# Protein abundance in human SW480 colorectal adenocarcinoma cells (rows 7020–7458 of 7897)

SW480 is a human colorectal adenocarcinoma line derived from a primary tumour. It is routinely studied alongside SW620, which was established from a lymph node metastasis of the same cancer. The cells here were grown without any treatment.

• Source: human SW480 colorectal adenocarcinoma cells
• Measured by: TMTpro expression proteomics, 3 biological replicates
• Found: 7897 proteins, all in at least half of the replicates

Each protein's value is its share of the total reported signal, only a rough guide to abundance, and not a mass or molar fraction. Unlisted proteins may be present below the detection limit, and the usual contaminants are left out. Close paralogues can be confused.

rank	gene name	accession	amount (ppm)
7020	CCDC127	Q96BQ5	1.9
7021	MINDY1	Q8N5J2	1.9
7022	FSIP2	Q5CZC0	1.9
7023	DGCR8	Q8WYQ5	1.9
7024	LRRC45	Q96CN5	1.9
7025	GGNBP2	Q9H3C7	1.9
7026	TAF1L	Q8IZX4	1.9
7027	FHDC1	Q9C0D6	1.9
7028	WDR53	Q7Z5U6	1.9
7029	CCDC28A	Q8IWP9	1.9
7030	SEC11C	Q9BY50	1.9
7031	MFSD5	Q6N075	1.9
7032	HSPA1L	P34931	1.9
7033	ZNF8	P17098	1.9
7034	MTRF1L	Q9UGC7	1.9
7035	TSC22D2	O75157	1.9
7036	ASCL2	Q99929	1.9
7037	TUFT1	Q9NNX1	1.9
7038	NIPA2	Q8N8Q9	1.9
7039	YBEY	P58557	1.9
7040	SNAPC1	Q16533	1.9
7041	TTLL5	Q6EMB2	1.9
7042	OAS1	P00973	1.9
7043	GFOD2	Q3B7J2	1.9
7044	CCDC90B	Q9GZT6	1.9
7045	FOSL1	P15407	1.9
7046	TMEM68	Q96MH6	1.9
7047	ZFAND2B	Q8WV99	1.9
7048	MYT1	Q01538	1.9
7049	MCUB	Q9NWR8	1.9
7050	FCHSD2	O94868	1.9
7051	ABRACL	Q9P1F3	1.9
7052	HROB	Q8N3J3	1.9
7053	MFSD11	O43934	1.9
7054	DIP2A	Q14689	1.9
7055	TIMM8A	O60220	1.8
7056	FBXO6	Q9NRD1	1.8
7057	METAP1D	Q6UB28	1.8
7058	PSEN2	P49810	1.8
7059	IFT172	Q9UG01	1.8
7060	DCAF15	Q66K64	1.8
7061	TINAGL1	Q9GZM7	1.8
7062	ERCC1	P07992	1.8
7063	TRIM3	O75382	1.8
7064	DDX11L8	A8MPP1	1.8
7065	COX17	Q14061	1.8
7066	ADARB1	P78563	1.8
7067	BRF1	Q92994	1.8
7068	BDP1	A6H8Y1	1.8
7069	SLC18B1	Q6NT16	1.8
7070	RAPGEF1	Q13905	1.8
7071	IFT88	Q13099	1.8
7072	RPL3L	Q92901	1.8
7073	AMDHD2	Q9Y303	1.8
7074	CCP110	O43303	1.8
7075	ARL8A	Q96BM9	1.8
7076	MON1A	Q86VX9	1.8
7077	SHB	Q15464	1.8
7078	KDM2B	Q8NHM5	1.8
7079	PGS1	Q32NB8	1.8
7080	MRPS33	Q9Y291	1.8
7081	APLF	Q8IW19	1.8
7082	SAA1	P0DJI8	1.8
7083	SELENOF	O60613	1.8
7084	ULBP3	Q9BZM4	1.8
7085	DNHD1	Q96M86	1.8
7086	LTBR	P36941	1.8
7087	KLHDC10	Q6PID8	1.8
7088	TMEM161B	Q8NDZ6	1.8
7089	ZNF195	O14628	1.8
7090	BTBD2	Q9BX70	1.8
7091	MTARC2	Q969Z3	1.8
7092	QSOX1	O00391	1.8
7093	PLEKHF1	Q96S99	1.8
7094	TAF3	Q5VWG9	1.8
7095	RESF1	Q9HCM1	1.8
7096	CNEP1R1	Q8N9A8	1.8
7097	POMT1	Q9Y6A1	1.8
7098	TSPYL1	Q9H0U9	1.8
7099	C2orf72	A6NCS6	1.8
7100	MCOLN1	Q9GZU1	1.8
7101	C3orf38	Q5JPI3	1.7
7102	ZNF593	O00488	1.7
7103	ACAD11	Q709F0	1.7
7104	MAPKAPK5	Q8IW41	1.7
7105	HYCC1	Q9BYI3	1.7
7106	RPUSD3	Q6P087	1.7
7107	PBLD	P30039	1.7
7108	ULBP2	Q9BZM5	1.7
7109	STK11IP	Q8N1F8	1.7
7110	ZDHHC18	Q9NUE0	1.7
7111	DAPK3	O43293	1.7
7112	LRRC41	Q15345	1.7
7113	HTD2	P86397	1.7
7114	RNF138	Q8WVD3	1.7
7115	TMEM160	Q9NX00	1.7
7116	KDF1	Q8NAX2	1.7
7117	LRP1	Q07954	1.7
7118	KMT5B	Q4FZB7	1.7
7119	FAM3A	P98173	1.7
7120	HSPG2	P98160	1.7
7121	NPM2	Q86SE8	1.7
7122	TRPC4AP	Q8TEL6	1.7
7123	GRAMD4	Q6IC98	1.7
7124	CNST	Q6PJW8	1.7
7125	TMEM248	Q9NWD8	1.7
7126	NAPEPLD	Q6IQ20	1.7
7127	TNFRSF10B	O14763	1.7
7128	PHLDA2	Q53GA4	1.7
7129	INSR	P06213	1.7
7130	TMEM242	Q9NWH2	1.7
7131	SLC19A2	O60779	1.7
7132	PPP1R12B	O60237	1.7
7133	TCTN3	Q6NUS6	1.7
7134	DAZAP2	Q15038	1.7
7135	DOT1L	Q8TEK3	1.6
7136	DGCR6	Q14129	1.6
7137	PRR11	Q96HE9	1.6
7138	BDH2	Q9BUT1	1.6
7139	PPIP5K1	Q6PFW1	1.6
7140	TSSC4	Q9Y5U2	1.6
7141	UNC13B	O14795	1.6
7142	RAB11A	P62491	1.6
7143	SLC25A17	O43808	1.6
7144	BLTP2	Q14667	1.6
7145	TNFAIP8	O95379	1.6
7146	EMSY	Q7Z589	1.6
7147	MSL2	Q9HCI7	1.6
7148	EN2	P19622	1.6
7149	DIPK1A	Q5T7M9	1.6
7150	MFAP3	P55082	1.6
7151	SUSD2	Q9UGT4	1.6
7152	FITM2	Q8N6M3	1.6
7153	DESI2	Q9BSY9	1.6
7154	TMEM222	Q9H0R3	1.6
7155	ZNRF3	Q9ULT6	1.6
7156	PEAK1	Q9H792	1.6
7157	ITGB1BP1	O14713	1.6
7158	SLC6A9	P48067	1.6
7159	USP38	Q8NB14	1.6
7160	NKD2	Q969F2	1.6
7161	FGFR4	P22455	1.6
7162	ZNF569	Q5MCW4	1.6
7163	MTFMT	Q96DP5	1.6
7164	LTBP3	Q9NS15	1.6
7165	DTWD1	Q8N5C7	1.6
7166	FBXL6	Q8N531	1.6
7167	APPBP2	Q92624	1.6
7168	RAB3IL1	Q8TBN0	1.6
7169	EPB41L4B	Q9H329	1.6
7170	ADAM22	Q9P0K1	1.6
7171	KIAA1549	Q9HCM3	1.6
7172	FBXL15	Q9H469	1.6
7173	RAB15	P59190	1.6
7174	ZRSR2P1	Q15695	1.5
7175	CKM	P06732	1.5
7176	SMIM8	Q96KF7	1.5
7177	ACOT11	Q8WXI4	1.5
7178	HABP4	Q5JVS0	1.5
7179	ORC1	Q13415	1.5
7180	SMAD5	Q99717	1.5
7181	BRIP1	Q9BX63	1.5
7182	SERPINE1	P05121	1.5
7183	GALNT5	Q7Z7M9	1.5
7184	PCNX3	Q9H6A9	1.5
7185	OSCP1	Q8WVF1	1.5
7186	SSH2	Q76I76	1.5
7187	ARL5A	Q9Y689	1.5
7188	EPHX4	Q8IUS5	1.5
7189	CSNK1G3	Q9Y6M4	1.5
7190	GPATCH2	Q9NW75	1.5
7191	POLR3H	Q9Y535	1.5
7192	CCDC32	Q9BV29	1.5
7193	RFFL	Q8WZ73	1.5
7194	NEK1	Q96PY6	1.5
7195	STXBP4	Q6ZWJ1	1.5
7196	SLC25A36	Q96CQ1	1.5
7197	STARD13	Q9Y3M8	1.5
7198	ANKS3	Q6ZW76	1.5
7199	ZNF770	Q6IQ21	1.5
7200	METTL2A	Q96IZ6	1.5
7201	TRDMT1	O14717	1.5
7202	CENPO	Q9BU64	1.5
7203	SNX13	Q9Y5W8	1.5
7204	FAM89A	Q96GI7	1.5
7205	RGS12	O14924	1.5
7206	RFLNB	Q8N5W9	1.5
7207	MASTL	Q96GX5	1.5
7208	MPZL2	O60487	1.5
7209	ZNF345	Q14585	1.5
7210	PSMB10	P40306	1.5
7211	TNFRSF12A	Q9NP84	1.5
7212	PET100	P0DJ07	1.5
7213	CEP20	Q96NB1	1.5
7214	RELL1	Q8IUW5	1.5
7215	PLEKHA8	Q96JA3	1.5
7216	GDPGP1	Q6ZNW5	1.5
7217	SCYL3	Q8IZE3	1.5
7218	FUT4	P22083	1.5
7219	CIAO2B	Q9Y3D0	1.5
7220	ORAI2	Q96SN7	1.5
7221	NEURL4	Q96JN8	1.5
7222	CYBRD1	Q53TN4	1.5
7223	SNX7	Q9UNH6	1.4
7224	PYURF	Q96I23	1.4
7225	OSBPL5	Q9H0X9	1.4
7226	ABCC10	Q5T3U5	1.4
7227	SLITRK4	Q8IW52	1.4
7228	TMEM231	Q9H6L2	1.4
7229	TAF11	Q15544	1.4
7230	PABIR1	Q96E09	1.4
7231	ATP2B4	P23634	1.4
7232	ARNT2	Q9HBZ2	1.4
7233	FANCG	O15287	1.4
7234	BANP	Q8N9N5	1.4
7235	MLLT10	P55197	1.4
7236	CARD19	Q96LW7	1.4
7237	SECISBP2L	Q93073	1.4
7238	GAB2	Q9UQC2	1.4
7239	GPCPD1	Q9NPB8	1.4
7240	C3	P01024	1.4
7241	MBD4	O95243	1.4
7242	NCKAP5L	Q9HCH0	1.4
7243	SNX29	Q8TEQ0	1.4
7244	RND3	P61587	1.4
7245	PFKFB4	Q16877	1.4
7246	PMM1	Q92871	1.4
7247	FZD6	O60353	1.4
7248	SIK3	Q9Y2K2	1.4
7249	ADPRH	P54922	1.4
7250	PRKD3	O94806	1.4
7251	ALG8	Q9BVK2	1.4
7252	MAN2C1	Q9NTJ4	1.4
7253	FAM89B	Q8N5H3	1.4
7254	SENP5	Q96HI0	1.4
7255	MTBP	Q96DY7	1.4
7256	PRELID1	Q9Y255	1.4
7257	ZNF414	Q96IQ9	1.4
7258	ZDHHC2	Q9UIJ5	1.4
7259	ATP9B	O43861	1.4
7260	RECQL4	O94761	1.4
7261	MYNN	Q9NPC7	1.4
7262	ACTL8	Q9H568	1.4
7263	CEP120	Q8N960	1.4
7264	EXPH5	Q8NEV8	1.4
7265	ARHGEF35	A5YM69	1.4
7266	IFT80	Q9P2H3	1.4
7267	MKRN1	Q9UHC7	1.4
7268	R3HDM4	Q96D70	1.4
7269	METTL8	Q9H825	1.4
7270	INO80D	Q53TQ3	1.4
7271	ATP1A2	P50993	1.4
7272	OCC1	Q8TAD7	1.4
7273	DEAF1	O75398	1.4
7274	EDEM2	Q9BV94	1.4
7275	TBC1D12	O60347	1.4
7276	SUFU	Q9UMX1	1.4
7277	GANC	Q8TET4	1.4
7278	ZBTB3	Q9H5J0	1.4
7279	NFKBIA	P25963	1.3
7280	USP54	Q70EL1	1.3
7281	EME1	Q96AY2	1.3
7282	STON2	Q8WXE9	1.3
7283	EIF5A2	Q9GZV4	1.3
7284	SUOX	P51687	1.3
7285	CISD3	P0C7P0	1.3
7286	MMACHC	Q9Y4U1	1.3
7287	ZER1	Q7Z7L7	1.3
7288	FMN1	Q68DA7	1.3
7289	TXNRD3	Q86VQ6	1.3
7290	KIAA0930	Q6ICG6	1.3
7291	ZFAND1	Q8TCF1	1.3
7292	MTURN	Q8N3F0	1.3
7293	TWSG1	Q9GZX9	1.3
7294	ZMYND11	Q15326	1.3
7295	MSX2	P35548	1.3
7296	TMEM186	Q96B77	1.3
7297	ZNF124	Q15973	1.3
7298	TMPRSS2	O15393	1.3
7299	FAM161A	Q3B820	1.3
7300	MELK	Q14680	1.3
7301	CCNT2	O60583	1.3
7302	SREBF1	P36956	1.3
7303	IMPACT	Q9P2X3	1.3
7304	TRIM41	Q8WV44	1.3
7305	KCTD17	Q8N5Z5	1.3
7306	RBL2	Q08999	1.3
7307	TASP1	Q9H6P5	1.3
7308	C6orf47	O95873	1.3
7309	RNF34	Q969K3	1.3
7310	CNTRL	Q7Z7A1	1.3
7311	PAPOLG	Q9BWT3	1.3
7312	MIER3	Q7Z3K6	1.3
7313	EFCAB7	A8K855	1.3
7314	CCDC102A	Q96A19	1.3
7315	FOXJ3	Q9UPW0	1.3
7316	CHPF2	Q9P2E5	1.3
7317	TTC14	Q96N46	1.3
7318	TERF1	P54274	1.3
7319	STRADA	Q7RTN6	1.3
7320	TRIM14	Q14142	1.3
7321	IQCB1	Q15051	1.3
7322	PDP2	Q9P2J9	1.3
7323	MTHFD2L	Q9H903	1.3
7324	HOXB8	P17481	1.3
7325	AKR7L	Q8NHP1	1.3
7326	ZNF891	A8MT65	1.3
7327	CLDN4	O14493	1.3
7328	RLF	Q13129	1.3
7329	RMDN2	Q96LZ7	1.3
7330	PEDS1	A5PLL7	1.3
7331	LACC1	Q8IV20	1.3
7332	NFIL3	Q16649	1.3
7333	RASSF8	Q8NHQ8	1.3
7334	TNNC1	P63316	1.3
7335	PPP1R13B	Q96KQ4	1.3
7336	ATP9A	O75110	1.3
7337	SARAF	Q96BY9	1.2
7338	TMCC1	O94876	1.2
7339	DLGAP1	O14490	1.2
7340	NCOA1	Q15788	1.2
7341	CDC42EP2	O14613	1.2
7342	ELMO1	Q92556	1.2
7343	RNFT2	Q96EX2	1.2
7344	BCL7B	Q9BQE9	1.2
7345	CNKSR1	Q969H4	1.2
7346	ARHGAP11A	Q6P4F7	1.2
7347	TMEM94	Q12767	1.2
7348	TANC2	Q9HCD6	1.2
7349	LIMK1	P53667	1.2
7350	MOCOS	Q96EN8	1.2
7351	STMN3	Q9NZ72	1.2
7352	PANK1	Q8TE04	1.2
7353	ACTN3	Q08043	1.2
7354	S100A2	P29034	1.2
7355	NBEAL1	Q6ZS30	1.2
7356	PAAT	Q9H8K7	1.2
7357	TRIM21	P19474	1.2
7358	ATXN1	P54253	1.2
7359	DDHD1	Q8NEL9	1.2
7360	MICB	Q29980	1.2
7361	ARHGAP42	A6NI28	1.2
7362	ZNF620	Q6ZNG0	1.2
7363	SEMA4G	Q9NTN9	1.2
7364	DENND2B	P78524	1.2
7365	VPS26C	O14972	1.2
7366	TARS3	A2RTX5	1.2
7367	STAP2	Q9UGK3	1.2
7368	KATNAL1	Q9BW62	1.2
7369	ZMAT3	Q9HA38	1.2
7370	RGS3	P49796	1.2
7371	TNFAIP1	Q13829	1.2
7372	ARHGEF11	O15085	1.2
7373	ALKBH6	Q3KRA9	1.2
7374	ESCO1	Q5FWF5	1.2
7375	RAB6B	Q9NRW1	1.2
7376	POLM	Q9NP87	1.2
7377	ANKRD50	Q9ULJ7	1.2
7378	CFAP43	Q8NDM7	1.2
7379	XRCC2	O43543	1.2
7380	TSC22D4	Q9Y3Q8	1.2
7381	HERC5	Q9UII4	1.2
7382	CCDC14	Q49A88	1.2
7383	VWA1	Q6PCB0	1.2
7384	RGPD1	P0DJD0	1.2
7385	NCCRP1	Q6ZVX7	1.2
7386	IFT140	Q96RY7	1.2
7387	LRR1	Q96L50	1.2
7388	ZNF33A	Q06730	1.1
7389	OTUD3	Q5T2D3	1.1
7390	CEP57	Q86XR8	1.1
7391	ACTMAP	Q5BKX5	1.1
7392	ANXA9	O76027	1.1
7393	BCLAF3	A2AJT9	1.1
7394	STK16	O75716	1.1
7395	PIGB	Q92521	1.1
7396	ZRANB3	Q5FWF4	1.1
7397	SPRY1	O43609	1.1
7398	POC1B	Q8TC44	1.1
7399	IFT43	Q96FT9	1.1
7400	PATZ1	Q9HBE1	1.1
7401	RAD51D	O75771	1.1
7402	CCDC180	Q9P1Z9	1.1
7403	TLCD1	Q96CP7	1.1
7404	UQCRFS1P1	P0C7P4	1.1
7405	TTPA	P49638	1.1
7406	SGO1	Q5FBB7	1.1
7407	DERL2	Q9GZP9	1.1
7408	SPIRE2	Q8WWL2	1.1
7409	DUSP6	Q16828	1.1
7410	PCGF1	Q9BSM1	1.1
7411	POC5	Q8NA72	1.1
7412	EPHB4	P54760	1.1
7413	PLXNA3	P51805	1.1
7414	TXNDC11	Q6PKC3	1.1
7415	CCDC120	Q96HB5	1.1
7416	TMEM120A	Q9BXJ8	1.1
7417	COX11	Q9Y6N1	1.1
7418	KIT	P10721	1.1
7419	RPUSD1	Q9UJJ7	1.1
7420	EXO1	Q9UQ84	1.1
7421	AMIGO2	Q86SJ2	1.1
7422	USP42	Q9H9J4	1.1
7423	PDGFA	P04085	1.1
7424	ATP13A2	Q9NQ11	1.1
7425	AGA	P20933	1.1
7426	PRKCQ	Q04759	1.1
7427	POLR3K	Q9Y2Y1	1.1
7428	RAD54B	Q9Y620	1
7429	MYO5B	Q9ULV0	1
7430	TMEM259	Q4ZIN3	1
7431	C18orf21	Q32NC0	1
7432	ARMCX5	Q6P1M9	1
7433	TXNDC16	Q9P2K2	1
7434	RNF4	P78317	1
7435	NIBAN1	Q9BZQ8	1
7436	EID2	Q8N6I1	1
7437	PJA2	O43164	1
7438	TNFAIP2	Q03169	1
7439	RPAP2	Q8IXW5	1
7440	EDEM1	Q92611	1
7441	TAGLN3	Q9UI15	1
7442	BTBD10	Q9BSF8	1
7443	AP5M1	Q9H0R1	1
7444	SNCG	O76070	1
7445	SLC35C2	Q9NQQ7	1
7446	FIBCD1	Q8N539	1
7447	DGKA	P23743	1
7448	REST	Q13127	1
7449	ARHGAP10	A1A4S6	1
7450	CSGALNACT2	Q8N6G5	1
7451	RAB28	P51157	1
7452	KIF21B	O75037	1
7453	SLC44A2	Q8IWA5	1
7454	KIF13A	Q9H1H9	0.99
7455	CCDC18	Q5T9S5	0.99
7456	CLCN6	P51797	0.99
7457	TMEM50A	O95807	0.99
7458	G6PC3	Q9BUM1	0.98